## Adam15 – Disintegrin and metalloproteinase domain-containing protein 15, Rattus norvegicus

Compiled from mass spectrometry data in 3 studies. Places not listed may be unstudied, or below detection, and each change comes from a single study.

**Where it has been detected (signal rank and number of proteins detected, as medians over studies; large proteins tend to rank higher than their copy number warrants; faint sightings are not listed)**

INS-1E cells  no. 5100 of 10000 (1 study)

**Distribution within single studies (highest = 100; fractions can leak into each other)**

fractions of INS-1E cells: nucleus 100, membranes 73, whole 57, cytoplasm 9

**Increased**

3 days of differentiation vs undifferentiated myoblasts, in membrane-enriched fraction of rat L6 myoblast cell line differentiated into myotubes: 1.4× (n=3)

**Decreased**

50 µM proprotein convertase inhibitor vs DMSO, in serum-free culture medium of rat C6 glioma cells: 6.6× (n=3)

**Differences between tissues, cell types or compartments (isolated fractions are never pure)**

cytoplasm vs total lysate, in Rattus norvegicus INS-1E cells: 9× lower (n=3)
nucleus vs total lysate, in Rattus norvegicus INS-1E cells: 1.6× higher (n=3)